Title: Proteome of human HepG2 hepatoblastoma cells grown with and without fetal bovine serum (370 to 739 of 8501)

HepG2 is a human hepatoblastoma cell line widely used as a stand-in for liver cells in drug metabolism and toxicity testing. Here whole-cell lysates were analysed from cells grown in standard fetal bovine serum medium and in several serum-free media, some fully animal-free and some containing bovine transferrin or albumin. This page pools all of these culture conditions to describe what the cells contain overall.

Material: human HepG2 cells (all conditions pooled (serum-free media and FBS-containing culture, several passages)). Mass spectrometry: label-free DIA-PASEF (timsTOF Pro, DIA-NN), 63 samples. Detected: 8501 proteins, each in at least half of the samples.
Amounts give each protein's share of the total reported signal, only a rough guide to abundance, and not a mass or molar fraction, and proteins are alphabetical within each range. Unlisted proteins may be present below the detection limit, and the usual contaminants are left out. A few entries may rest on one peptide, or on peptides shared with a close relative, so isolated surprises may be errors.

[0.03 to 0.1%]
* A1CF
* AARS1
* ABCD3
* ACAA2
* ACO2
* ACP1
* ACSL3
* ACTN1
* ACTR3
* ACY1
* ADRM1
* AGT
* AHNAK
* AIFM1
* AIMP1
* AK3
* AKR1A1
* ALDH4A1
* ALDH5A1
* ALDH7A1
* ALYREF
* ANP32B
* ANXA4
* ANXA6
* AP2A1
* API5
* APMAP
* ARF1
* ARF5
* ARHGDIA
* ARL1
* ATP2A2
* ATP5F1C
* ATP5ME
* ATP5MK
* ATP5PD
* ATP5PF
* BANF1
* BAX
* BAZ1A
* BCAP31
* BSG
* BUB3
* C3
* CAND1
* CAPZA1
* CAT
* CCT6A
* CCT7
* CDC37
* CDC42
* CES2
* CFL2
* CLTA
* CNP
* COMT
* COPB1
* COPG1
* COX17
* COX5A
* COX6C
* CPNE1
* CSE1L
* CSNK2A1
* CTNNB1
* CTSA
* CTSC
* CTTN
* CYB5A
* CYP27A1
* DAD1
* DBI
* DCXR
* DDB1
* DDX1
* DDX27
* DDX5
* DDX6
* DEK
* DHCR24
* DHX15
* DLAT
* DNAJB11
* DYNC1H1
* ECH1
* ECHS1
* ECI1
* EEF1B2
* EHHADH
* EIF2S3
* EIF3A
* EIF3CL/EIF3C
* EIF4A3
* EIF4B
* EIF5B
* ELAVL1
* EPB41L2
* ERP44
* ESD
* ETF1
* ETFB
* EWSR1
* EZR
* FAH
* FAHD1
* FAM162A
* FAU
* FBXO2
* FDXR
* FH
* FMO5
* FUBP1
* G6PD
* GALM
* GANAB
* GARS1
* GART
* GFPT1
* GK
* GLB1
* GLRX
* GLS
* GMDS
* GNB2
* GORASP2
* GPT2
* GRPEL1
* GSPT1
* GSS
* H1-4
* HADH
* HDLBP
* HEXB
* HMGB1
* HMGB2
* HNMT
* HNRNPA0
* HNRNPAB
* HNRNPH3
* HNRNPL
* HP1BP3
* HSD17B10
* HSD17B11
* HSD17B12
* HSD17B4
* HSDL2
* HSP90AB2P
* HSPA4
* IARS2
* IGF2BP2
* IGF2BP3
* IKBIP
* ILVBL
* IPO5
* ISOC2
* JUP
* KARS1
* KHDRBS1
* KHSRP
* KRAS
* LAMP1
* LASP1
* LGALS1
* LMAN1
* LMNB1
* LSM3
* MAGI1
* MANF
* MAP4
* MAPK1
* MGST1
* MINPP1
* MOGS
* MRPL17
* MRPS22
* MTCH2
* MTHFD1
* MVD
* MYDGF
* MYH10
* MYL12B/MYL12A
* MYO1B
* NAP1L4
* NARS1
* NASP
* NDUFA10
* NDUFA2
* NDUFA9
* NDUFAF2
* NDUFB4
* NDUFB7
* NDUFS1
* NDUFS3
* NHERF1
* NHP2
* NONO
* NOP2
* NOP58
* NPC2
* NPEPPS
* NSDHL
* NUDC
* NUDT21
* NUDT5
* OLA1
* OSTC
* PA2G4
* PABPN1
* PAFAH1B3
* PCMT1
* PCNA
* PCYOX1
* PDHA1
* PDHB
* PFKL
* PGD
* PGLS
* PGM3
* PGRMC1
* PGRMC2
* PIPOX
* PLIN2
* PLIN3
* PNP
* POLD1
* PPIF
* PRCP
* PRDX4
* PRKDC
* PRPF19
* PRXL2A
* PSMA2
* PSMA5
* PSMA6
* PSMB1
* PSMB4
* PSMB6
* PSMC3
* PSMC5
* PSMD3
* PSMD8
* PTPN1
* PUF60
* QARS1
* RAB10
* RAB11B
* RAB14
* RAB5C
* RAB6A
* RAB7A
* RALB
* RANBP1
* RBM4
* RCC1
* RGS22
* RHOA
* RNASEH2C
* RPL10
* RPL15
* RPL21
* RPN2
* RPS15
* RPS17
* RPS21
* RPS24
* RPS29
* RPS6KA3
* RUVBL1
* SAP18
* SARNP
* SBDS
* SEC11A
* SEC22B
* SEC24C
* SEC61A1
* SEPTIN9
* SERPINH1
* SF1
* SF3B1
* SF3B2
* SF3B3
* SFXN1
* SHPRH
* SLC1A5
* SLC25A1
* SLC25A10
* SLC25A11
* SLC25A13
* SLC2A1
* SLC39A14
* SLC3A2
* SLIRP
* SMC4
* SNRNP70
* SNRPA
* SNRPC
* SNRPD1
* SNRPD2
* SNX27
* SORD
* SRM
* SRP14
* SRP9
* SRSF4
* SSR4
* SSRP1
* STIP1
* STMN1
* STT3A
* SUCLG2
* SULT1A1
* SULT1A3/SULT1A4
* SULT2A1
* SUMO1
* SUMO2
* SUPT16H
* SYNCRIP
* TARDBP
* TECR
* TFG
* TIMM50
* TKFC
* TLN1
* TMED9
* TMPO
* TMX1
* TOMM40
* TOP1
* TPM3
* TPM4
* TPP1
* TRA2B
* TUBA4B
* TUT4
* TXNDC17
* U2AF1
* U2SURP
* UBA1
* UBE2L3
* UBE2N
* UFM1
* UGGT1
* UGP2
* UQCR10
* UQCRFS1
* USP7
* VAPA
* VPS26A
* VSNL1
* WDR1
* YBX1
* YWHAB

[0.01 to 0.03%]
* ASGR1
* BCLAF1
* CPOX
* EIF3K
* FN1
* FTL
* IGF2R
* MYBBP1A
* NSFL1C
* NT5E
* PRMT1
* PRPF6
* PSMD2
* RARS1
* RTCB
* SNRNP200
* SNRPA1
* WDR77